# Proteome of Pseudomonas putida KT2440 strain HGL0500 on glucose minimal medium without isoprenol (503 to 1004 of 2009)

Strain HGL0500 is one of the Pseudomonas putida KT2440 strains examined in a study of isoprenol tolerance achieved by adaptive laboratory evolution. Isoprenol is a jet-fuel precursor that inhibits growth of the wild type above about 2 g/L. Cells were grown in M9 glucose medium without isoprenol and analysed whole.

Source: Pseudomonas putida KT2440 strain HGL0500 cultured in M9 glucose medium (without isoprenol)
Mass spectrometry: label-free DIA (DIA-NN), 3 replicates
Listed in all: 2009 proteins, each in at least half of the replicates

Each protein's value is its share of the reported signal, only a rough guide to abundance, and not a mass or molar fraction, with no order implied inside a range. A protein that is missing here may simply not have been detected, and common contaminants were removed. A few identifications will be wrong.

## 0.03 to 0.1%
acdA; alaA (Glutamate-pyruvate aminotransferase AlaA); aroC (Chorismate synthase); atpE (ATP synthase subunit c); bfr-I (Bacterioferritin); cbpA (Curved DNA-binding protein); cheZ (Protein phosphatase CheZ); chrR (Quinone reductase); corC (Magnesium and cobalt efflux protein CorC); cysB (Transcriptional dual regulator / CysB-O-acetyl-L-serine).
ddlB (D-alanine--D-alanine ligase B); dnaA (Chromosomal replication initiator protein DnaA); dppD (ABC-type dipeptide transporter); dsbA (Thiol:disulfide interchange protein); elbB (Glyoxalase); fabA (3-hydroxydecanoyl-[acyl-carrier-protein] dehydratase); fabD (Malonyl CoA-acyl carrier protein transacylase); fadB (Fatty acid oxidation complex subunit alpha); fbpA (Iron(III) iron ABC transporter, periplasmic iron-binding protein); fimV (Motility protein fimV).
folD2 (Bifunctional protein FolD 2); frmA (S-(hydroxymethyl)glutathione dehydrogenase); fruR; ftsY (Signal recognition particle receptor FtsY); ghrB (2-ketoaldonate reductase / hydroxypyruvate/glyoxylate reductase); glgP (Alpha-1,4 glucan phosphorylase); glmM (Phosphoglucosamine mutase); glmU (Bifunctional protein GlmU); gnuK (Gluconokinase); gpsA (Glycerol-3-phosphate dehydrogenase [NAD(P)+]).
grxD (Glutaredoxin); gshB (Glutathione synthetase); gtsB (Mannose/glucose ABC transporter, permease protein); hinT (Aminoacyl-adenylate hydrolase/purine nucleoside phosphoramidase); hldE (Bifunctional protein HldE); hprA (Glycerate dehydrogenase); hrpA (RNA helicase); hsdM (site-specific DNA-methyltransferase (adenine-specific)); hslO (33 kDa chaperonin); ihfA (Integration host factor subunit alpha).
ilvA-I (L-threonine dehydratase); katA (Catalase); kauB (4-guanidinobutyraldehyde dehydrogenase); ligA (DNA ligase); lldD (L-lactate dehydrogenase); lolA (Outer-membrane lipoprotein carrier protein); map (Methionine aminopeptidase); metF (Methylenetetrahydrofolate reductase); metQ (Methionine ABC transporter, periplasmic binding protein); moaC (Cyclic pyranopterin monophosphate synthase).
mrp (Iron-sulfur cluster carrier protein); mupP (N-acetylmuramic acid 6-phosphate phosphatase); murC (UDP-N-acetylmuramate--L-alanine ligase); murF (UDP-N-acetylmuramoyl-tripeptide--D-alanyl-D-alanine ligase); ndh (NADH dehydrogenase); nspC (Carboxynorspermidine/carboxyspermidine decarboxylase); nuoI (NADH-quinone oxidoreductase subunit I); ompR (DNA-binding dual transcriptional regulator OmpR); paaH; panC (Pantothenate synthetase).
parB (Probable chromosome-partitioning protein ParB); pepP (Xaa-Pro aminopeptidase); pip (Proline iminopeptidase); plpB (NLPA lipoprotein); ppc (Phosphoenolpyruvate carboxylase); PP_0564 (DUF2333 family protein); PP_0591 (Adenine deaminase); PP_0693 (Chromosome partitioning protein ParA); PP_0858 (Methionine/glutamine aminotransferase); PP_0909 (Imelysin-like domain-containing protein).
PP_1113 (cysteine synthase); PP_1322 (Lipoprotein); PP_1352 (Nucleotide-binding protein PP_1352); PP_1423 (Uncharacterized protein); PP_1635 (DNA-binding response regulator); PP_1663 (Dehydrogenase); PP_1720 (Alcohol dehydrogenase, zinc-containing); PP_1756 (DUF2059 domain-containing protein); PP_1786 (Glycosyl transferase); PP_1842 (Glutamine amidotransferase, class I).
PP_1845 (Enoyl-CoA hydratase/isomerase family protein); PP_2132 (Universal stress protein); PP_2380 (Transporter); PP_2668 (ABC efflux transporter, ATP-binding protein); PP_2867 (Pyridine nucleotide-disulphide oxidoreductase family protein); PP_3693 (Transcriptional regulator MvaT, P16 subunit); PP_3707 (DUF6602 domain-containing protein); PP_3768 (Shikimate 5-dehydrogenase); PP_3924 (SCP2 domain-containing protein); PP_4315 (Enzyme).
PP_4379 (Beta-ketoacyl-acyl-carrier-protein synthase I); PP_4696 (Alginate biosynthesis transcriptional regulatory protein AlgB); PP_4881 (Iron ABC transporter, periplasmic iron-binding protein); PP_4969 (DUF1090 domain-containing protein); PP_4975 (Long-chain acyl-CoA thioester hydrolase family protein); PP_5267 (Cytochrome c5); pqqE (PqqA peptide cyclase); ptxS (HTH-type transcriptional regulator PtxS); purE (N5-carboxyaminoimidazole ribonucleotide mutase); purU-II (Formyltetrahydrofolate deformylase).
pyrE (Orotate phosphoribosyltransferase); rbfA (Ribosome-binding factor A); regA (Photosynthetic apparatus regulatory protein RegA); rhdA (Sulfurtransferase); rpoZ (DNA-directed RNA polymerase subunit omega); rsfS (Ribosomal silencing factor RsfS); sbp-I (Sulfate ABC transporter); stcD (N-methylproline demethylase); tas (Protein tas); tldD (Protease involved in Microcin B17 maturation and in sensitivity to the DNA gyrase inhibitor LetD).
tpiA (Triosephosphate isomerase); trpD (Anthranilate phosphoribosyltransferase); tsaE (tRNA threonylcarbamoyladenosine biosynthesis protein TsaE); ttg2D (Toluene tolerance protein); uup (ATP-binding protein Uup); uvrA (UvrABC system protein A); xenB (Xenobiotic reductase B); yajC (Sec translocon accessory complex subunit YajC); ydfG (3-hydroxy acid dehydrogenase, NADP-dependent / malonic semialdehyde reductase); yghU (GSH-dependent disulfide bond oxidoreductase).
yidC (Membrane protein insertase YidC).

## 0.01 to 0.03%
acnA; algQ (Transcriptional regulatory protein AlgQ); allE (S-ureidoglycine aminohydrolase); anr; aotP (Arginine/ornithine transport ATP-binding protein AotP); apeB (Probable M18 family aminopeptidase 2); argA (Amino-acid acetyltransferase); argE (Acetylornithine deacetylase); aroH (Phospho-2-dehydro-3-deoxyheptonate aldolase); aruG; astB (N-succinylarginine dihydrolase).
astD (N-succinylglutamate 5-semialdehyde dehydrogenase); astE (Succinylglutamate desuccinylase); atpB (ATP synthase subunit a); betA (Oxygen-dependent choline dehydrogenase); betB (Betaine aldehyde dehydrogenase); betT-III (Choline/carnitine/betaine transporter BetTC); bioA (Adenosylmethionine-8-amino-7-oxononanoate aminotransferase); bioD (ATP-dependent dethiobiotin synthetase BioD); braG; cafA; calB (Aldehyde dehydrogenase).
cc (Cytochrome c4); ccoO-II (Cytochrome c oxidase subunit, cbb3-type); ccoP-II (Cbb3-type cytochrome c oxidase subunit); cheB1 (Protein-glutamate methylesterase/protein-glutamine glutaminase of group 1 operon); cheR2 (Chemotaxis protein methyltransferase Cher2); cheY (Response regulator for chemotactic signal transduction); coaBC; copA; copB; cpoB (Cell division coordinator CpoB); csdA (Probable cysteine desulfurase).
cstA; cysA (Sulfate/thiosulfate import ATP-binding protein CysA); cysE (serine O-acetyltransferase); cysG (Siroheme synthase); cysM (Cysteine synthase); dacB (D-alanyl-D-alanine carboxypeptidase); dapE (Succinyl-diaminopimelate desuccinylase); dapF (Diaminopimelate epimerase); davA (5-aminopentanamidase); dctD-II (C4-dicarboxylate transport transcriptional regulatory protein); def1 (Peptide deformylase 1).
dnaB (Replicative DNA helicase); dnaE; dnaJ (Chaperone protein DnaJ); dnaX (DNA polymerase III subunit gamma/tau); dppA; dsbE; dxs (1-deoxy-D-xylulose-5-phosphate synthase); era (GTPase Era); fabF (3-oxoacyl-[acyl-carrier-protein] synthase 2); fabZ (3-hydroxyacyl-[acyl-carrier-protein] dehydratase FabZ); fadA (3-ketoacyl-CoA thiolase).
fadH (2,4-dienoyl-CoA reductase); fleN; fliN (Flagellar motor switch protein FliN); fliS (Flagellar secretion chaperone FliS); fmt (Methionyl-tRNA formyltransferase); folE1 (GTP cyclohydrolase 1 1); folP (Dihydropteroate synthase); fpr-II (ferredoxin--NADP(+) reductase); fruB (phosphoenolpyruvate--protein phosphotransferase); ftsE (Cell division ATP-binding protein FtsE); fumC (Fumarate hydratase class II).
gacA; gcd (Quinoprotein glucose dehydrogenase); gcvH2 (Glycine cleavage system H protein 2); glmS (Glutamine--fructose-6-phosphate aminotransferase [isomerizing]); gloB (Hydroxyacylglutathione hydrolase); glpE (Thiosulfate sulfurtransferase GlpE); gltR-II (DNA-binding response regulator); glxR (Tartronate semialdehyde reductase); gnd; gntP; gshA (Glutamate--cysteine ligase).
had ((S)-2-haloacid dehalogenase); hemC (Porphobilinogen deaminase); hemE (Uroporphyrinogen decarboxylase); hemF (Oxygen-dependent coproporphyrinogen-III oxidase); hemH (Ferrochelatase); hisB (Imidazoleglycerol-phosphate dehydratase); hisF (Imidazole glycerol phosphate synthase subunit HisF); hisH (Imidazole glycerol phosphate synthase subunit HisH); hisP (Histidine lysine / arginine / ornithine ABC transporter-ATP binding subunit); hupA (DNA-binding protein HU-alpha); hyi (Hydroxypyruvate isomerase).
ibpA (Small heat shock protein IbpA); ilvA-II (L-threonine dehydratase); infA (Translation initiation factor IF-1); iscU (Iron-sulfur cluster assembly scaffold protein IscU); ispB (Octaprenyl diphosphate synthase); ispH (4-hydroxy-3-methylbut-2-enyl diphosphate reductase); kdsA2 (2-dehydro-3-deoxyphosphooctonate aldolase 2); kdsB (3-deoxy-manno-octulosonate cytidylyltransferase); kdsC (3-deoxy-D-manno-octulosonate 8-phosphate phosphatase KdsC); kdsD (Arabinose 5-phosphate isomerase); lepB (Signal peptidase I).
lipA (Lipoyl synthase); lipB (Octanoyltransferase); lptA (Lipopolysaccharide export system protein LptA); lpxA (Acyl-[acyl-carrier-protein]--UDP-N-acetylglucosamine O-acyltransferase); ltaE (L-threonine aldolase); mcpA (Methyl-accepting chemotaxis protein McpA); mcpG (Methyl-accepting chemotaxis protein McpG); mcpP (Methyl-accepting chemotaxis protein McpP); mcpQ (Methyl-accepting chemotaxis protein McpQ); mcpS (Methyl-accepting chemotaxis protein McpS); metW (Methionine biosynthesis protein MetW).
minE (Cell division topological specificity factor); mlaF (Intermembrane phospholipid transport system ATP-binding protein MlaF); mmsA-II (methylmalonate-semialdehyde dehydrogenase (CoA acylating)); mnmA (tRNA-specific 2-thiouridylase MnmA); mnmG (tRNA uridine 5-carboxymethylaminomethyl modification enzyme MnmG); moaB-I (Molybdenum cofactor biosynthesis protein B); mrcA (Penicillin-binding protein 1A); mreC (Cell shape-determining protein MreC); mscL (Large-conductance mechanosensitive channel); mucB (Sigma factor AlgU regulatory protein MucB); murD (UDP-N-acetylmuramoylalanine--D-glutamate ligase).
mvaB (hydroxymethylglutaryl-CoA lyase); nadB (L-aspartate oxidase); nadK (NAD kinase); nagZ (Beta-hexosaminidase); nfnB (6,7-dihydropteridine reductase); nudC (NAD-capped RNA hydrolase NudC); nudE (ADP-sugar pyrophosphorylase); nudF (ADP-ribose pyrophosphatase); nudJ (Phosphatase NudJ); nuoE (NADH-quinone oxidoreductase subunit E); nusB (Transcription antitermination protein NusB).
obg (GTPase Obg); ohr (Organic hydroperoxide resistance protein); omlA; oprG (Outer membrane protein OprG); oxyR (Oxidative and nitrosative stress transcriptional dual regulator); panB (3-methyl-2-oxobutanoate hydroxymethyltransferase); patD (Medium chain aldehyde dehydrogenase); paxB (Toxin secretion ATP-binding protein); pcaB (3-carboxy-cis,cis-muconate cycloisomerase); pcaD (3-oxoadipate enol-lactonase 2); pcaR (Transcription regulatory protein (Pca regulon)).
pcnB (Poly(A) polymerase I); pet (Aminopyrimidine aminohydrolase); petB (Cytochrome b); phaA (Poly(3-hydroxyalkanoate) polymerase 1); phnA; phoP (Two component system DNA-binding transcriptional dual regulator); pilH (Protein PilH); ppiA (Peptidyl-prolyl cis-trans isomerase); PP_0017 (Transcriptional regulator); PP_0020 (Uncharacterized protein); PP_0116 (Lipoprotein).
PP_0120 (High-affinity zinc uptake system protein ZnuA); PP_0165 (GGDEF domain protein); PP_0183 (Glutathione S-transferase); PP_0188 (Uroporphyrin-III C-methyltransferase); PP_0299 (Uncharacterized protein); PP_0335 (Glutathione S-transferase family protein); PP_0368 (3-methylmercaptopropionyl-CoA dehydrogenase); PP_0370 (3-methylmercaptopropionyl-CoA dehydrogenase); PP_0375 (Prolyl oligopeptidase family protein); PP_0396 (UPF0229 protein PP_0396); PP_0412 (Polyamine ABC transporter, periplasmic polyamine-binding protein).
PP_0584 (Methyl-accepting chemotaxis transducer); PP_0592 (Oxidoreductase, short chain dehydrogenase/reductase family); PP_0599 (Paraquat-inducible protein B); PP_0640 (ATPase AAA-type core domain-containing protein); PP_0657 (Amino acid ABC transporter, periplasmic amino acid-binding protein); PP_0658 (Homocysteine S-methyltransferase family protein); PP_0725 (Conserved hypothetical TPR repeat protein); PP_0738 (Short-chain dehydrogenase); PP_0742 (Renalase); PP_0759 (Peptidase M48 domain-containing protein); PP_0765 (Adhesin).
PP_0768 (Response regulator/TPR domain protein); PP_0769 (histidine kinase); PP_0852 (Transcriptional regulator, Cro/CI family); PP_0855 (Ancillary SecYEG translocon subunit); PP_0859 (Omega-amidase YafV); PP_0914 (cyclic-guanylate-specific phosphodiesterase); PP_0925 (Acyl-CoA dehydrogenase); PP_0949 (Nucleotide-binding protein PP_0949); PP_1111 (Synthetase); PP_1121 (OmpA family protein); PP_1134 (FAD-dependent protein C-terminal domain-containing protein).
PP_1143 (3-hydroxyisobutyrate dehydrogenase family protein); PP_1153 (Lipoprotein); PP_1207 (HIT domain-containing protein); PP_1232 (Putative beta-barrel assembly-enhancing protease); PP_1235 (thioredoxin-dependent peroxiredoxin); PP_1236 (Glycine cleavage system transcriptional repressor); PP_1309 (Z-ring associated protein G); PP_1348 (8-oxo-dGTP diphosphatase); PP_1358 (Heme iron utilization protein); PP_1372 (AAA+ ATPase domain-containing protein); PP_1392 (NAD-binding protein).
PP_1476 (YaeQ family protein); PP_1487 (Tellurite resistance TerB family protein); PP_1488 (Methyl-accepting chemotaxis transducer); PP_1518 (DUF4197 domain-containing protein); PP_1646 (Thioredoxin); PP_1658 (Nucleoprotein/polynucleotide-associated enzyme); PP_1726 (ABC transporter, periplasmic binding protein); PP_1752 (Polyphosphate kinase-2-related domain-containing protein); PP_1779 (Lipopolysaccharide ABC export system, ATP-binding protein); PP_1791 (Aldolase/synthase); PP_1816 (Alcohol dehydrogenase, zinc-containing).
PP_1821 (Glutathione S-transferase family protein); PP_1826 (Hydrolase, isochorismatase family); PP_1838 (Sulfatase N-terminal domain-containing protein); PP_1878 (Uncharacterized protein); PP_1908 (Peptidase); PP_2036 (4-hydroxy-tetrahydrodipicolinate synthase); PP_2081 (Putative phosphoenolpyruvate synthase regulatory protein); PP_2099 (DUF469 domain-containing protein); PP_2128 (CheV-like chemotaxis protein); PP_2130 (Soluble lytic transglycosylase); PP_2144 (Transcriptional regulator, TetR family).
PP_2161 (Chromosome partitioning protein ParA); PP_2164 (PilZ domain-containing protein); PP_2182 (ProQ/FinO domain-containing protein); PP_2215 (Acetyl-CoA acetyltransferase); PP_2233 (Hydrolase, isochorismatase family); PP_2238 (Metallopeptidase); PP_2331 (Inactive transglutaminase fused to 7 transmembrane helices); PP_2355 (Response regulator receiver protein); PP_2370 (DUF934 domain-containing protein); PP_2396 (DUF4174 domain-containing protein); PP_2422 (Carboxymuconolactone decarboxylase-like domain-containing protein).
PP_2442 (UPF0502 protein PP_2442); PP_2474 (Glutathione S-transferase family protein); PP_2486 (NADH-dependent flavin oxidoreductase, Oye family); PP_2533 (D-isomer specific 2-hydroxyacid dehydrogenase family protein); PP_2663 (GfdT protein); PP_2664 (histidine kinase); PP_2669 (Outer membrane protein); PP_2677 (Quinoprotein dehydrogenase-associated SoxYZ-like carrier); PP_2678 (Hydrolase); PP_2827 (Alcohol dehydrogenase, zinc-containing); PP_2932 (Amidase family protein).
PP_2947 (Transcriptional regulator MvaT, P16 subunit); PP_2950 (Nuclear transport factor 2 family protein); PP_3157 (Histidinol-phosphatase); PP_3186 (Aminopyrimidine aminohydrolase); PP_3232 (Acetyltransferase, GNAT family); PP_3288 (Universal stress protein family); PP_3491 (3-hydroxyisobutyryl-CoA hydrolase); PP_3504 (DUF1652 domain-containing protein); PP_3546 (histidine kinase); PP_3547 (2,3-dihydroxy-2,3-dihydro-p-cumate dehydrogenase); PP_3603 (Transcriptional regulator, GntR family).
PP_3622 (Isoquinoline 1-oxidoreductase, beta subunit); PP_3649 (Transcriptional regulator, GntR family); PP_3806 (Hydrolase, isochorismatase family); PP_3909 (Uncharacterized protein); PP_4017 (JmjC domain-containing protein); PP_4018 (Acetyltransferase, GNAT family); PP_4030 (Enoyl-CoA hydratase/isomerase family protein); PP_4104 (Glutathione S-transferase family protein); PP_4178 (Dienelactone hydrolase family protein); PP_4198 (OmpA family protein); PP_4268 (Nucleoid-associated protein PP_4268).
PP_4283 (Transcriptional regulator, GntR family); PP_4316 (D-isomer specific 2-hydroxyacid dehydrogenase family protein); PP_4377 (Flagellin FlaG); PP_4393 (Chemotaxis protein); PP_4476 (Topoisomerase II); PP_4517 (YecA family protein); PP_4552 (MaoC-like domain-containing protein); PP_4562 (Uncharacterized protein); PP_4583 (Peptidase); PP_4594 (Cystathionine gamma-synthase); PP_4633 (SMc04008-like domain-containing protein).
PP_4642 (Cyclic diguanosine monophosphate-binding protein); PP_4692 (Aminotransferase); PP_4720 (RNA binding protein); PP_4776 (AsnC family transcriptional regulator); PP_4802 (UPF0250 protein PP_4802); PP_4819 (Zinc finger/thioredoxin putative domain-containing protein); PP_4910 (Histidine kinase); PP_4911 (ABC-type transport auxiliary lipoprotein component domain-containing protein); PP_4931 (FAD dependent oxidoreductase domain-containing protein); PP_4937 (Toluene tolerance protein); PP_4950 (Metalloprotease TldD/E C-terminal domain-containing protein).
PP_4983 (Tryptophan 2-monooxygenase); PP_5002 (Gamma-butyrobetaine hydroxylase-like N-terminal domain-containing protein); PP_5055 (Sulfurtransferase); PP_5126 (HDOD domain-containing protein); PP_5154 (D-2-hydroxyglutarate dehydrogenase); PP_5156 (DUF4399 domain-containing protein); PP_5201 (UPF0149 protein PP_5201); PP_5229 (DUF484 family protein); PP_5232 (Transcriptional regulator SutA RNAP-binding domain-containing protein); PP_5273 (Oxidoreductase); PP_5292 (Catabolite repression control protein).
PP_5295 (YicC family protein); PP_5304 (Lipoprotein); PP_5311 (Signal transduction protein); PP_5324 (Response regulator); PP_5332 (Putative glucose-6-phosphate 1-epimerase); PP_5353 (Tim44-like domain-containing protein); PP_5391 (Uncharacterized protein); PP_5395 (N(4)-bis(aminopropyl)spermidine synthase C-terminal domain-containing protein); pqqD1 (PqqA binding protein 1); prfC (Peptide chain release factor 3); prpB (2-methylisocitrate lyase).
prpF (Aconitate isomerase); pta (Phosphate acetyltransferase); ptxB (Phosphonate transport system-binding protein); purK (N5-carboxyaminoimidazole ribonucleotide synthase); pyrD (Dihydroorotate dehydrogenase (quinone)); pyrF (Orotidine 5'-phosphate decarboxylase); pyrH (Uridylate kinase); pyrR (Pyrimidine operon regulatory protein/uracil phosphoribosyltransferase); queA (S-adenosylmethionine:tRNA ribosyltransferase-isomerase); quiP (Acyl-homoserine lactone acylase QuiP); rbsB (Ribose ABC transporter, periplasmic ribose-binding subunit).
rhlE-I (DEAD-box ATP-dependent RNA helicase RhpA); ribA (GTP cyclohydrolase-2); ribD (Riboflavin biosynthesis protein RibD); rimO (Ribosomal protein uS12 methylthiotransferase RimO); rlmI (Ribosomal RNA large subunit methyltransferase I); rlmN (Dual-specificity RNA methyltransferase RlmN); rmd (Oxidoreductase Rmd); rmlA; rmlC; rpiA (Ribose-5-phosphate isomerase A); rpmD (Large ribosomal subunit protein uL30).
rpmI (Large ribosomal subunit protein bL35); rpoE (RNA polymerase sigma factor); rpoS (RNA polymerase sigma factor RpoS); rsmG (Ribosomal RNA small subunit methyltransferase G); rsmH (Ribosomal RNA small subunit methyltransferase H); rsmI (Ribosomal RNA small subunit methyltransferase I); sad-I (NAD+-dependent succinate semialdehyde dehydrogenase); sctS (Sulfur compound ABC transporter-permease subunit); sdhC (Succinate dehydrogenase cytochrome b556 subunit); sdhD (Succinate dehydrogenase hydrophobic membrane anchor subunit); slyB (Outer membrane lipoprotein).
spuB (Glutamylpolyamine synthetase); spuC-II (Polyamine:pyruvate transaminase); spuI (Glutamylpolyamine synthetase); ssb (Single-stranded DNA-binding protein); surE (5'-nucleotidase SurE); tesB (Acyl-CoA thioesterase 2); tgt (Queuine tRNA-ribosyltransferase); thiE (Thiamine-phosphate synthase); thiO (Glycine oxidase); thyA (Thymidylate synthase); tolQ (Tol-Pal system protein TolQ).
trmJ (tRNA (cytidine/uridine-2'-O-)-methyltransferase TrmJ); ttgA (Probable efflux pump periplasmic linker TtgA); ubiD (3-octaprenyl-4-hydroxybenzoate carboxy-lyase); ubiF; ugpQ (Glycerophosphoryl diester phosphodiesterase); uvrD (DNA helicase II); vacJ (VacJ lipoprotein); waaP (Lipopolysaccharide core heptose(I) kinase); wrbA; xanA; xpt (Xanthine phosphoribosyltransferase).
xthA (Exodeoxyribonuclease III / apurinic/apyrimidinic endodeoxyribonuclease VI); ybeZ (PhoH-like protein); ybgI (GTP cyclohydrolase 1 type 2 homolog); ycaO (Cofactor of beta-methylthiolation of ribosomal protein S12); ycgM (Isomerase/hydrolase); yciK (Oxidoreductase); ydiJ (D-2-hydroxyglutarate dehydrogenase); yegQ (Peptidase); yejA (Microcin C transporter-periplasmic binding protein); yfgD (Arsenate reductase); ygiF (Thiamine triphosphatase).
yheS (Probable ATP-binding protein YheS); yhgF (Transcriptional accessory protein); yhiI (Translation-related protein); yiaD (OmpA/MotB domain-containing protein); yihS (Aldose-ketose isomerase); zapE (Cell division protein ZapE); zinU (P-loop guanosine triphosphatase-dependent zinc chaperone).